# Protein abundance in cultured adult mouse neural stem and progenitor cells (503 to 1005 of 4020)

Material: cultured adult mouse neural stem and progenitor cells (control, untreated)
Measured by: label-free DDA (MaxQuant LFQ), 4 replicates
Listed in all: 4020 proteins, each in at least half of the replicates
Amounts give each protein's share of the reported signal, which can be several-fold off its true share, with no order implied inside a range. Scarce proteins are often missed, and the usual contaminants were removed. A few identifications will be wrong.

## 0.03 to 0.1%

| Symbol | Protein |
| --- | --- |
| Abcd3 | ATP-binding cassette sub-family D member 3 |
| Abce1 | ATP-binding cassette sub-family E member 1 |
| Acaa2 | 3-ketoacyl-CoA thiolase, mitochondrial |
| Acad9 | Complex I assembly factor ACAD9, mitochondrial |
| Acadm | Medium-chain specific acyl-CoA dehydrogenase, mitochondrial |
| Acadvl | Very long-chain specific acyl-CoA dehydrogenase, mitochondrial |
| Acin1 | Apoptotic chromatin condensation inducer in the nucleus |
| Acsf2 | Medium-chain acyl-CoA ligase ACSF2, mitochondrial |
| Actl6a | Actin-like protein 6A |
| Actr1a | Alpha-centractin |
| Actr2 | Actin-related protein 2 |
| Agrn | Agrin |
| Ahcyl1 | S-adenosylhomocysteine hydrolase-like protein 1 |
| Aimp1 | Aminoacyl tRNA synthase complex-interacting multifunctional protein 1 |
| Ak2 | Adenylate kinase 2, mitochondrial |
| Akap12 | A-kinase anchor protein 12 |
| Akr1a1 | Aldo-keto reductase family 1 member A1 |
| Aldh1l2 | Mitochondrial 10-formyltetrahydrofolate dehydrogenase |
| Alyref | THO complex subunit 4 |
| Anp32e | Acidic leucine-rich nuclear phosphoprotein 32 family member E |
| Apex1 | DNA repair nuclease/redox regulator APEX1 |
| Api5 | Apoptosis inhibitor 5 |
| Arf1 | ADP-ribosylation factor 1 |
| Asah1 | Acid ceramidase |
| Atic | Bifunctional purine biosynthesis protein ATIC |
| Atp6v1b2 | V-type proton ATPase subunit B, brain isoform |
| Banf1 | Barrier-to-autointegration factor |
| Bcap31 | B-cell receptor-associated protein 31 |
| Blmh | Bleomycin hydrolase |
| Bub3 | Mitotic checkpoint protein BUB3 |
| C1qbp | Complement component 1 Q subcomponent-binding protein, mitochondrial |
| Capza2 | F-actin-capping protein subunit alpha-2 |
| Capzb | F-actin-capping protein subunit beta |
| Ccar2 | Cell cycle and apoptosis regulator protein 2 |
| Cdc5l | Cell division cycle 5-like protein |
| Chchd3 | MICOS complex subunit Mic19 |
| Clic1 | Chloride intracellular channel protein 1 |
| Cnn3 | Calponin-3 |
| Cnpy2 | Protein canopy homolog 2 |
| Copb1 | Coatomer subunit beta |
| Copg1 | Coatomer subunit gamma-1 |
| Cox5a | Cytochrome c oxidase subunit 5A, mitochondrial |
| Crot | Peroxisomal carnitine O-octanoyltransferase |
| Csnk2a1 | Casein kinase II subunit alpha |
| Ctbp1 | C-terminal-binding protein 1 |
| Ctnna1 | Catenin alpha-1 |
| Ctsb | Cathepsin B |
| Cyb5r3 | NADH-cytochrome b5 reductase 3 |
| Cycs | Cytochrome c, somatic |
| Dazap1 | DAZ-associated protein 1 |
| Ddost | Dolichyl-diphosphooligosaccharide--protein glycosyltransferase 48 kDa subunit |
| Dlst | Dihydrolipoyllysine-residue succinyltransferase component of 2-oxoglutarate dehydrogenase complex, mitochondrial |
| Dnaja1 | DnaJ homolog subfamily A member 1 |
| Dnaja2 | DnaJ homolog subfamily A member 2 |
| Dnm2 | Dynamin-2 |
| Dnmt1 | DNA (cytosine-5)-methyltransferase 1 |
| Eif1 | Eukaryotic translation initiation factor 1 |
| Eif3d | Eukaryotic translation initiation factor 3 subunit D |
| Eif3g | Eukaryotic translation initiation factor 3 subunit G |
| Eif3h | Eukaryotic translation initiation factor 3 subunit H |
| Eif3l | Eukaryotic translation initiation factor 3 subunit L |
| Eif4g1 | Eukaryotic translation initiation factor 4 gamma 1 |
| Erp29 | Endoplasmic reticulum resident protein 29 |
| Etfdh | Electron transfer flavoprotein-ubiquinone oxidoreductase, mitochondrial |
| Fdps | Farnesyl pyrophosphate synthase |
| Fkbp1a | Peptidyl-prolyl cis-trans isomerase FKBP1A |
| Fkbp3 | Peptidyl-prolyl cis-trans isomerase FKBP3 |
| Flnb | Filamin-B |
| Fus | RNA-binding protein FUS |
| Gcn1 | Stalled ribosome sensor GCN1 |
| Gm2a | Ganglioside GM2 activator |
| Gpd2 | Glycerol-3-phosphate dehydrogenase, mitochondrial |
| Grpel1 | GrpE protein homolog 1, mitochondrial |
| H1-1 | Histone H1.1 |
| H2az2/H2az1 | Histone H2A.V |
| Hcfc1 | Host cell factor 1 |
| Hdac1 | Histone deacetylase 1 |
| Hdgf | Hepatoma-derived growth factor |
| Hmgb3 | High mobility group protein B3 |
| Hmgn2 | Non-histone chromosomal protein HMG-17 |
| Hnrnpul1 | Heterogeneous nuclear ribonucleoprotein U-like protein 1 |
| Igfbp2 | Insulin-like growth factor-binding protein 2 |
| Ilf2 | Interleukin enhancer-binding factor 2 |
| Iqgap1 | Ras GTPase-activating-like protein IQGAP1 |
| Itgav | Integrin alpha-V |
| Lamp2 | Lysosome-associated membrane glycoprotein 2 |
| Larp4 | La-related protein 4 |
| Lmna | Prelamin-A/C |
| Lrpap1 | Alpha-2-macroglobulin receptor-associated protein |
| Macf1 | Microtubule-actin cross-linking factor 1, isoforms 1/2/3/4 |
| Manf | Mesencephalic astrocyte-derived neurotrophic factor |
| Mapk1 | Mitogen-activated protein kinase 1 |
| Mapre1 | Microtubule-associated protein RP/EB family member 1 |
| Mpst | 3-mercaptopyruvate sulfurtransferase |
| Mta2 | Metastasis-associated protein MTA2 |
| Mtap | S-methyl-5'-thioadenosine phosphorylase |
| Mtpn | Myotrophin |
| Mtx2 | Metaxin-2 |
| Myo18a | Unconventional myosin-XVIIIa |
| Nap1l4 | Nucleosome assembly protein 1-like 4 |
| Ndufa8 | NADH dehydrogenase [ubiquinone] 1 alpha subcomplex subunit 8 |
| Nsfl1c | NSFL1 cofactor p47 |
| Pak2 | Serine/threonine-protein kinase PAK 2 |
| Papss1 | Bifunctional 3'-phosphoadenosine 5'-phosphosulfate synthase 1 |
| Pdlim5 | PDZ and LIM domain protein 5 |
| Pfas | Phosphoribosylformylglycinamidine synthase |
| Pgd | 6-phosphogluconate dehydrogenase, decarboxylating |
| Plod1 | Procollagen-lysine,2-oxoglutarate 5-dioxygenase 1 |
| Ppp1r11 | E3 ubiquitin-protein ligase PPP1R11 |
| Psma4 | Proteasome subunit alpha type-4 |
| Psmb1 | Proteasome subunit beta type-1 |
| Psmd12 | 26S proteasome non-ATPase regulatory subunit 12 |
| Psmd6 | 26S proteasome non-ATPase regulatory subunit 6 |
| Psmd7 | 26S proteasome non-ATPase regulatory subunit 7 |
| Ptms | Parathymosin |
| Pycr2 | Pyrroline-5-carboxylate reductase 2 |
| Pygb | Glycogen phosphorylase, brain form |
| Rab10 | Ras-related protein Rab-10 |
| Rab31 | Ras-related protein Rab-31 |
| Rab7a | Ras-related protein Rab-7a |
| Rac1/Rac3/Rac2 | Ras-related C3 botulinum toxin substrate 1 |
| Ranbp2 | E3 SUMO-protein ligase RanBP2 |
| Rcn2 | Reticulocalbin-2 |
| Rpl23 | Large ribosomal subunit protein uL14 |
| Rpl24 | Large ribosomal subunit protein eL24 |
| Rpl29 | Large ribosomal subunit protein eL29 |
| Rpl31 | Large ribosomal subunit protein eL31 |
| Rpl35a | Large ribosomal subunit protein eL33 |
| Rpl36a | Large ribosomal subunit protein eL42 |
| Rpl37a | Large ribosomal subunit protein eL43 |
| Rpl38 | Large ribosomal subunit protein eL38 |
| Rpl9 | Large ribosomal subunit protein uL6 |
| Rps13 | Small ribosomal subunit protein uS15 |
| Rps15 | Small ribosomal subunit protein uS19 |
| Rps21 | Small ribosomal subunit protein eS21 |
| Rps24 | Small ribosomal subunit protein eS24 |
| Rps27 | Small ribosomal subunit protein eS27 |
| Rps9 | Small ribosomal subunit protein uS4 |
| RTRAF | RNA transcription, translation and transport factor protein |
| Ruvbl2 | RuvB-like 2 |
| Sae1 | SUMO-activating enzyme subunit 1 |
| Sarnp | SAP domain-containing ribonucleoprotein |
| Sars1 | Serine--tRNA ligase, cytoplasmic |
| Scp2 | Sterol carrier protein 2 |
| Sec22b | Vesicle-trafficking protein SEC22b |
| Septin8 | Septin-8 |
| Sf3a3 | Splicing factor 3A subunit 3 |
| Slc25a3 | Solute carrier family 25 member 3 |
| Smarcc1 | SWI/SNF complex subunit SMARCC1 |
| Snrpb/Snrpn | Small nuclear ribonucleoprotein-associated protein B |
| Srm | Spermidine synthase |
| Srrt | Serrate RNA effector molecule homolog |
| Srsf2 | Serine/arginine-rich splicing factor 2 |
| Srsf4 | Serine/arginine-rich splicing factor 4 |
| Strap | Serine-threonine kinase receptor-associated protein |
| Suclg2 | Succinate--CoA ligase [GDP-forming] subunit beta, mitochondrial |
| Tjp1 | Tight junction protein 1 |
| Tmsb10 | Thymosin beta-10 |
| Tnc | Tenascin |
| Tnpo1 | Transportin-1 |
| Tpp2 | Tripeptidyl-peptidase 2 |
| U2af1 | Splicing factor U2AF 35 kDa subunit |
| Ube2n | Ubiquitin-conjugating enzyme E2 N |
| Ugp2 | UTP--glucose-1-phosphate uridylyltransferase |
| Upf1 | Regulator of nonsense transcripts 1 |
| Uqcrb | Cytochrome b-c1 complex subunit 7 |
| Uqcrfs1 | Cytochrome b-c1 complex subunit Rieske, mitochondrial |
| Uqcrh | Cytochrome b-c1 complex subunit 6, mitochondrial |
| Usp38 | Ubiquitin carboxyl-terminal hydrolase 38 |
| Vps35 | Vacuolar protein sorting-associated protein 35 |
| Wars1 | Tryptophan--tRNA ligase, cytoplasmic |
| Xpo1 | Exportin-1 |

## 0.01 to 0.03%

| Symbol | Name |
| --- | --- |
| Abat | 4-aminobutyrate aminotransferase, mitochondrial |
| Acaa1a/Acaa1b | 3-ketoacyl-CoA thiolase A, peroxisomal |
| Acaca | Acetyl-CoA carboxylase 1 |
| Acadsb | Short/branched chain specific acyl-CoA dehydrogenase, mitochondrial |
| Acat2 | Acetyl-CoA acetyltransferase, cytosolic |
| Aco1 | Cytoplasmic aconitate hydratase |
| Acot1 | Acyl-coenzyme A thioesterase 1 |
| Acsl3 | Fatty acid CoA ligase Acsl3 |
| Add1 | Alpha-adducin |
| Adsl | Adenylosuccinate lyase |
| Ahsa1 | Activator of 90 kDa heat shock protein ATPase homolog 1 |
| Aifm1 | Apoptosis-inducing factor 1, mitochondrial |
| Ak3 | GTP:AMP phosphotransferase AK3, mitochondrial |
| Aldh5a1 | Succinate-semialdehyde dehydrogenase, mitochondrial |
| Aldh6a1 | Methylmalonate-semialdehyde/malonate-semialdehyde dehydrogenase [acylating], mitochondrial |
| Aldh7a1 | Alpha-aminoadipic semialdehyde dehydrogenase |
| Alg2 | Alpha-1,3/1,6-mannosyltransferase ALG2 |
| Ap2a2 | AP-2 complex subunit alpha-2 |
| Ap2m1 | AP-2 complex subunit mu |
| Arl8a | ADP-ribosylation factor-like protein 8A |
| Arpc2 | Actin-related protein 2/3 complex subunit 2 |
| Arpc3 | Actin-related protein 2/3 complex subunit 3 |
| Arpc4 | Actin-related protein 2/3 complex subunit 4 |
| Atad1 | Outer mitochondrial transmembrane helix translocase |
| Atad3a | ATPase family AAA domain-containing protein 3A |
| Atox1 | Copper transport protein ATOX1 |
| Atp2b1 | Plasma membrane calcium-transporting ATPase 1 |
| Atp5f1d | ATP synthase F(1) complex subunit delta, mitochondrial |
| Atp5f1e | ATP synthase F(1) complex subunit epsilon, mitochondrial |
| Atp5me | ATP synthase F(0) complex subunit e, mitochondrial |
| Atp5pf | ATP synthase peripheral stalk subunit F6, mitochondrial |
| Atxn10 | Ataxin-10 |
| Atxn2l | Ataxin-2-like protein |
| Basp1 | Brain acid soluble protein 1 |
| Baz1b | Tyrosine-protein kinase BAZ1B |
| Bcan | Brevican core protein |
| Bloc1s5 | Biogenesis of lysosome-related organelles complex 1 subunit 5 |
| Btf3 | Transcription factor BTF3 |
| Btf3l4 | Transcription factor BTF3 homolog 4 |
| Capn2 | Calpain-2 catalytic subunit |
| Capza1 | F-actin-capping protein subunit alpha-1 |
| Cbr3 | Carbonyl reductase [NADPH] 3 |
| Cbx1 | Chromobox protein homolog 1 |
| Ccar1 | Cell division cycle and apoptosis regulator protein 1 |
| Cd81 | CD81 antigen |
| Celf1 | CUGBP Elav-like family member 1 |
| Celf2 | CUGBP Elav-like family member 2 |
| Cfl2 | Cofilin-2 |
| Cisd1 | CDGSH iron-sulfur domain-containing protein 1 |
| Ckap5 | Cytoskeleton-associated protein 5 |
| Clta | Clathrin light chain A |
| Cmpk1 | UMP-CMP kinase |
| Cnbp | CCHC-type zinc finger nucleic acid binding protein |
| Cnpy4 | Protein canopy homolog 4 |
| Cntn1 | Contactin-1 |
| Colgalt1 | Procollagen galactosyltransferase 1 |
| Cope | Coatomer subunit epsilon |
| Cops2 | COP9 signalosome complex subunit 2 |
| Cops4 | COP9 signalosome complex subunit 4 |
| Coro1b | Coronin-1B |
| Cox4i1 | Cytochrome c oxidase subunit 4 isoform 1, mitochondrial |
| Cox5b | Cytochrome c oxidase subunit 5B, mitochondrial |
| Cpsf6 | Cleavage and polyadenylation specificity factor subunit 6 |
| Crip2 | Cysteine-rich protein 2 |
| Cryz | Quinone oxidoreductase |
| Csde1 | Cold shock domain-containing protein E1 |
| Cspg4 | Chondroitin sulfate proteoglycan 4 |
| Cstf2 | Cleavage stimulation factor subunit 2 |
| Ctbp2 | C-terminal-binding protein 2 |
| Ctnnb1 | Catenin beta-1 |
| Ctnnd1 | Catenin delta-1 |
| Ctsa | Lysosomal protective protein |
| Cyc1 | Cytochrome c1, heme protein, mitochondrial |
| Dbn1 | Drebrin |
| Dbnl | Drebrin-like protein |
| Dcakd | Dephospho-CoA kinase domain-containing protein |
| Dcps | m7GpppX diphosphatase |
| Dctn1 | Dynactin subunit 1 |
| Ddx19a | ATP-dependent RNA helicase DDX19A |
| Ddx20 | Probable ATP-dependent RNA helicase DDX20 |
| Ddx46 | Probable ATP-dependent RNA helicase DDX46 |
| Ddx6 | Probable ATP-dependent RNA helicase DDX6 |
| Dhrs4 | Dehydrogenase/reductase SDR family member 4 |
| Dkc1 | H/ACA ribonucleoprotein complex subunit DKC1 |
| Dnajb11 | DnaJ homolog subfamily B member 11 |
| Dstn | Destrin |
| Dync1i2 | Cytoplasmic dynein 1 intermediate chain 2 |
| Dync1li1 | Cytoplasmic dynein 1 light intermediate chain 1 |
| Dynll1 | Dynein light chain 1, cytoplasmic |
| Eci1 | Enoyl-CoA delta isomerase 1, mitochondrial |
| Edc4 | Enhancer of mRNA-decapping protein 4 |
| Eif2s2 | Eukaryotic translation initiation factor 2 subunit 2 |
| Eif3f | Eukaryotic translation initiation factor 3 subunit F |
| Eif4b | Eukaryotic translation initiation factor 4B |
| Eif4e | Eukaryotic translation initiation factor 4E |
| Eif4g2 | Eukaryotic translation initiation factor 4 gamma 2 |
| Eif4h | Eukaryotic translation initiation factor 4H |
| Eif5 | Eukaryotic translation initiation factor 5 |
| Elob | Elongin-B |
| Eloc | Elongin-C |
| Emc1 | ER membrane protein complex subunit 1 |
| Epdr1 | Mammalian ependymin-related protein 1 |
| Epn2 | Epsin-2 |
| Erlin2 | Erlin-2 |
| Esd | S-formylglutathione hydrolase |
| Ethe1 | Persulfide dioxygenase ETHE1, mitochondrial |
| FAM120A | Constitutive coactivator of PPAR-gamma-like protein 1 |
| Farsa | Phenylalanine--tRNA ligase alpha subunit |
| Farsb | Phenylalanine--tRNA ligase beta subunit |
| Fen1 | Flap endonuclease 1 |
| Fermt2 | Fermitin family homolog 2 |
| Fkbp2 | Peptidyl-prolyl cis-trans isomerase FKBP2 |
| Fmr1 | Fragile X messenger ribonucleoprotein 1 |
| Fxr1 | RNA-binding protein FXR1 |
| G6pdx | Glucose-6-phosphate 1-dehydrogenase X |
| Gaa | Lysosomal alpha-glucosidase |
| Gart | Trifunctional purine biosynthetic protein adenosine-3 |
| Gatd3 | Glutamine amidotransferase-like class 1 domain-containing protein 3, mitochondrial |
| Gdi1 | Rab GDP dissociation inhibitor alpha |
| Get3 | ATPase GET3 |
| Gldc | Glycine dehydrogenase (decarboxylating), mitochondrial |
| Glo1 | Lactoylglutathione lyase |
| Glod4 | Glyoxalase domain-containing protein 4 |
| Glrx3 | Glutaredoxin-3 |
| Glul | Glutamine synthetase |
| Glyr1 | Cytokine-like nuclear factor N-PAC |
| Gmfb | Glia maturation factor beta |
| Gns | N-acetylglucosamine-6-sulfatase |
| Gorasp2 | Golgi reassembly-stacking protein 2 |
| Got1 | Aspartate aminotransferase, cytoplasmic |
| Gpd1 | Glycerol-3-phosphate dehydrogenase [NAD(+)], cytoplasmic |
| Gripap1 | GRIP1-associated protein 1 |
| Gsr | Glutathione reductase, mitochondrial |
| H1-0 | Histone H1.0 |
| H2ac20/Hist2h2aa1 | Histone H2A type 2-C |
| H2ax | Histone H2AX |
| Hepacam | Hepatic and glial cell adhesion molecule |
| Hibadh | 3-hydroxyisobutyrate dehydrogenase, mitochondrial |
| Hibch | 3-hydroxyisobutyryl-CoA hydrolase, mitochondrial |
| Hmgcs1 | Hydroxymethylglutaryl-CoA synthase, cytoplasmic |
| Hmgn1 | Non-histone chromosomal protein HMG-14 |
| Hnrnph2 | Heterogeneous nuclear ribonucleoprotein H2 |
| Hp1bp3 | Heterochromatin protein 1-binding protein 3 |
| Hsph1 | Heat shock protein 105 kDa |
| Iars2 | Isoleucine--tRNA ligase, mitochondrial |
| Ide | Insulin-degrading enzyme |
| Itpa | Inosine triphosphate pyrophosphatase |
| Ivd | Isovaleryl-CoA dehydrogenase, mitochondrial |
| Kpna3 | Importin subunit alpha-4 |
| Lamc1 | Laminin subunit gamma-1 |
| Lamp1 | Lysosome-associated membrane glycoprotein 1 |
| Lamtor3 | Ragulator complex protein LAMTOR3 |
| Lbr | Delta(14)-sterol reductase LBR |
| Lgmn | Legumain |
| Lig1 | DNA ligase 1 |
| Lima1 | LIM domain and actin-binding protein 1 |
| Lman1 | Protein ERGIC-53 |
| Lmnb2 | Lamin-B2 |
| Macroh2a2 | Core histone macro-H2A.2 |
| Maoa | Amine oxidase [flavin-containing] A |
| Map4k4 | Mitogen-activated protein kinase kinase kinase kinase 4 |
| Marcksl1 | MARCKS-related protein |
| Mat2a | S-adenosylmethionine synthase isoform type-2 |
| Me1 | NADP-dependent malic enzyme |
| Mfge8 | Lactadherin |
| Mmut | Methylmalonyl-CoA mutase, mitochondrial |
| Mrpl12 | Large ribosomal subunit protein bL12m |
| Msi2 | RNA-binding protein Musashi homolog 2 |
| Mtarc2 | Mitochondrial amidoxime reducing component 2 |
| Mtatp8 | ATP synthase F(0) complex subunit 8 |
| Mtch2 | Mitochondrial carrier homolog 2 |
| Mtdh | Protein LYRIC |
| Mydgf | Myeloid-derived growth factor |
| Myg1 | MYG1 exonuclease |
| Myh14 | Myosin-14 |
| Myl12b | Myosin regulatory light chain 12B |
| Naca | Nascent polypeptide-associated complex subunit alpha, muscle-specific form |
| Nars1 | Asparagine--tRNA ligase, cytoplasmic |
| Ndufa10 | NADH dehydrogenase [ubiquinone] 1 alpha subcomplex subunit 10, mitochondrial |
| Ndufa9 | NADH dehydrogenase [ubiquinone] 1 alpha subcomplex subunit 9, mitochondrial |
| Ndufab1 | Acyl carrier protein, mitochondrial |
| Ndufs2 | NADH dehydrogenase [ubiquinone] iron-sulfur protein 2, mitochondrial |
| Ndufs3 | NADH dehydrogenase [ubiquinone] iron-sulfur protein 3, mitochondrial |
| Ndufs6 | NADH dehydrogenase [ubiquinone] iron-sulfur protein 6, mitochondrial |
| Ndufs8 | NADH dehydrogenase [ubiquinone] iron-sulfur protein 8, mitochondrial |
| Nedd8 | Ubiquitin-like protein NEDD8 |
| Nipsnap2 | Protein NipSnap homolog 2 |
| Nop56 | Nucleolar protein 56 |
| Nop58 | Nucleolar protein 58 |
| Npc2 | NPC intracellular cholesterol transporter 2 |
| Nsf | Vesicle-fusing ATPase |
| Nsun2 | RNA cytosine C(5)-methyltransferase NSUN2 |
| Nudc | Nuclear migration protein nudC |
| Nudt21 | Cleavage and polyadenylation specificity factor subunit 5 |
| Nup155 | Nuclear pore complex protein Nup155 |
| Nup210 | Nuclear pore membrane glycoprotein 210 |
| Nup93 | Nuclear pore complex protein Nup93 |
| Nup98 | Nuclear pore complex protein Nup98-Nup96 |
| Opa1 | Dynamin-like GTPase OPA1, mitochondrial |
| Otub1 | Ubiquitin thioesterase OTUB1 |
| Oxr1 | Oxidation resistance protein 1 |
| Pabpn1 | Polyadenylate-binding protein 2 |
| Pafah1b1 | Platelet-activating factor acetylhydrolase IB subunit beta |
| Pafah1b2 | Platelet-activating factor acetylhydrolase IB subunit alpha2 |
| Pcca | Propionyl-CoA carboxylase alpha chain, mitochondrial |
| Pcnp | PEST proteolytic signal-containing nuclear protein |
| Pcyox1 | Prenylcysteine oxidase 1 |
| Pcyt1a | Choline-phosphate cytidylyltransferase A |
| Pdap1 | 28 kDa heat- and acid-stable phosphoprotein |
| Pds5a | Sister chromatid cohesion protein PDS5 homolog A |
| Pea15 | Astrocytic phosphoprotein PEA-15 |
| Pfkm | ATP-dependent 6-phosphofructokinase, muscle type |
| Pgls | 6-phosphogluconolactonase |
| Pgm1 | Phosphoglucomutase-1 |
| Pipox | Peroxisomal sarcosine oxidase |
| Pitrm1 | Presequence protease, mitochondrial |
| Plaa | Phospholipase A-2-activating protein |
| Plod3 | Multifunctional procollagen lysine hydroxylase and glycosyltransferase LH3 |
| Plxnb2 | Plexin-B2 |
| Pmpca | Mitochondrial-processing peptidase subunit alpha |
| Pmpcb | Mitochondrial-processing peptidase subunit beta |
| Pnn | Pinin |
| Polr2a | DNA-directed RNA polymerase II subunit RPB1 |
| Polr2b | DNA-directed RNA polymerase II subunit RPB2 |
| Pon2 | Serum paraoxonase/arylesterase 2 |
| Por | NADPH--cytochrome P450 reductase |
| Ppa1 | Inorganic pyrophosphatase |
| Ppid | Peptidyl-prolyl cis-trans isomerase D |
| Ppp3ca | Protein phosphatase 3 catalytic subunit alpha |
| Ppt1 | Palmitoyl-protein thioesterase 1 |
| Prkar1a | cAMP-dependent protein kinase type I-alpha regulatory subunit |
| Prkcb | Protein kinase C beta type |
| Prps1 | Ribose-phosphate pyrophosphokinase 1 |
| Prrc2c | Protein PRRC2C |
| Psmb2 | Proteasome subunit beta type-2 |
| Psmb3 | Proteasome subunit beta type-3 |
| Psmb4 | Proteasome subunit beta type-4 |
| Psmb5 | Proteasome subunit beta type-5 |
| Psmb6 | Proteasome subunit beta type-6 |
| Psmd14 | 26S proteasome non-ATPase regulatory subunit 14 |
| Psmd4 | 26S proteasome non-ATPase regulatory subunit 4 |
| Pspc1 | Paraspeckle component 1 |
| Ptbp2 | Polypyrimidine tract-binding protein 2 |
| Ptn | Pleiotrophin |
| Ptprz1 | Receptor-type tyrosine-protein phosphatase zeta |
| Purb | Transcriptional regulator protein Pur-beta |
| Rab11b/Rab11a | Ras-related protein Rab-11B |
| Rab14 | Ras-related protein Rab-14 |
| Rab1b | Ras-related protein Rab-1B |
| Rab2a | Ras-related protein Rab-2A |
| Rab5c | Ras-related protein Rab-5C |
| Rad23b | UV excision repair protein RAD23 homolog B |
| Rap1a | Ras-related protein Rap-1A |
| Rbm25 | RNA-binding protein 25 |
| Rbm39 | RNA-binding protein 39 |
| Rcc1 | Regulator of chromosome condensation |
| Rcn1 | Reticulocalbin-1 |
| Rnh1 | Ribonuclease inhibitor |
| Rpl14 | Large ribosomal subunit protein eL14 |
| Rpl34 | Large ribosomal subunit protein eL34 |
| Rpl35 | Large ribosomal subunit protein uL29 |
| Rps15a | Small ribosomal subunit protein uS8 |
| Rps29 | Small ribosomal subunit protein uS14 |
| Rrm1 | Ribonucleoside-diphosphate reductase large subunit |
| Rtn1 | Reticulon-1 |
| Rtn4 | Reticulon-4 |
| Sap18 | Histone deacetylase complex subunit SAP18 |
| Scarb2 | Lysosome membrane protein 2 |
| Sdf2 | Stromal cell-derived factor 2 |
| Sec23a | Protein transport protein Sec23A |
| Sec31a | Protein transport protein Sec31A |
| Sf1 | Splicing factor 1 |
| Sfxn1 | Sideroflexin-1 |
| Sgpl1 | Sphingosine-1-phosphate lyase 1 |
| Sgta | Small glutamine-rich tetratricopeptide repeat-containing protein alpha |
| Shmt1 | Serine hydroxymethyltransferase, cytosolic |
| Skp1 | S-phase kinase-associated protein 1 |
| Slc1a3 | Excitatory amino acid transporter 1 |
| Slc25a12 | Electrogenic aspartate/glutamate antiporter SLC25A12, mitochondrial |
| Slc4a4 | Electrogenic sodium bicarbonate cotransporter 1 |
| Smarca4 | SWI/SNF-related matrix-associated actin-dependent regulator of chromatin subfamily A member 4 |
| Smarcc2 | SWI/SNF complex subunit SMARCC2 |
| Smc2 | Structural maintenance of chromosomes protein 2 |
| Smc4 | Structural maintenance of chromosomes protein 4 |
| Smchd1 | Structural maintenance of chromosomes flexible hinge domain-containing protein 1 |
| Smu1 | WD40 repeat-containing protein SMU1 |
| Snrnp40 | U5 small nuclear ribonucleoprotein 40 kDa protein |
| Snrnp70 | U1 small nuclear ribonucleoprotein 70 kDa |
| Snrpc | U1 small nuclear ribonucleoprotein C |
| Snrpg | Small nuclear ribonucleoprotein G |
| Snu13 | NHP2-like protein 1 |
| Snx3 | Sorting nexin-3 |
| Sparc | SPARC |
| Srgap2 | SLIT-ROBO Rho GTPase-activating protein 2 |
| Srp68 | Signal recognition particle subunit SRP68 |
| Srsf10 | Serine/arginine-rich splicing factor 10 |
| Srsf5 | Serine/arginine-rich splicing factor 5 |
| Srsf6 | Serine/arginine-rich splicing factor 6 |
| Ssrp1 | FACT complex subunit SSRP1 |
| Stoml2 | Stomatin-like protein 2, mitochondrial |
| Sucla2 | Succinate--CoA ligase [ADP-forming] subunit beta, mitochondrial |
| Sumo2 | Small ubiquitin-related modifier 2 |
| Tagln2 | Transgelin-2 |
| Tars1 | Threonine--tRNA ligase 1, cytoplasmic |
| Tcerg1 | Transcription elongation regulator 1 |
| Tecr | Very-long-chain enoyl-CoA reductase |
| Tfrc | Transferrin receptor protein 1 |
| Thop1 | Thimet oligopeptidase |
| Timm13 | Mitochondrial import inner membrane translocase subunit Tim13 |
| Timm8a1 | Mitochondrial import inner membrane translocase subunit Tim8 A |
| Tmem43 | Transmembrane protein 43 |
| Tomm70 | Mitochondrial import receptor subunit TOM70 |
| Top1 | DNA topoisomerase 1 |
| Top2a | DNA topoisomerase 2-alpha |
| Tsfm | Elongation factor Ts, mitochondrial |
| Tsn | Translin |
| Tubb2a | Tubulin beta-2A chain |
| Tubb6 | Tubulin beta-6 chain |
| Twf1 | Twinfilin-1 |
| Txnl1 | Thioredoxin-like protein 1 |
| U2surp | U2 snRNP-associated SURP motif-containing protein |
| Ubap2l | Ubiquitin-associated protein 2-like |
| Ube2v1 | Ubiquitin-conjugating enzyme E2 variant 1 |
| Uchl1 | Ubiquitin carboxyl-terminal hydrolase isozyme L1 |
| Uso1 | General vesicular transport factor p115 |
| Usp7 | Ubiquitin carboxyl-terminal hydrolase 7 |
| Vapb | Vesicle-associated membrane protein-associated protein B |
| Vps29 | Vacuolar protein sorting-associated protein 29 |
| Vrk1 | Serine/threonine-protein kinase VRK1 |
| Xpnpep1 | Xaa-Pro aminopeptidase 1 |
| Xrn2 | 5'-3' exoribonuclease 2 |